== pof9 – F-box protein pof9, Schizosaccharomyces pombe ==

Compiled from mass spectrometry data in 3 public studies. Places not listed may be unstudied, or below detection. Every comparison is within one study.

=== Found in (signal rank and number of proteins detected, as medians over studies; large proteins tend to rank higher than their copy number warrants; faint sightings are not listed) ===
cultured cells; rank 2000 of 3000 (2 studies, 1600 to 2400)

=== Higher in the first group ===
phosphate-free medium for 4 h vs before starvation — Schizosaccharomyces pombe whole-cell lysates — 1.6-fold
phosphate-free medium for 8 h vs before starvation — Schizosaccharomyces pombe whole-cell lysates — 2.4-fold
phosphate-free medium for 12 h vs before starvation — Schizosaccharomyces pombe whole-cell lysates — 3-fold
phosphate-free medium for 24 h vs before starvation — Schizosaccharomyces pombe whole-cell lysates — 5-fold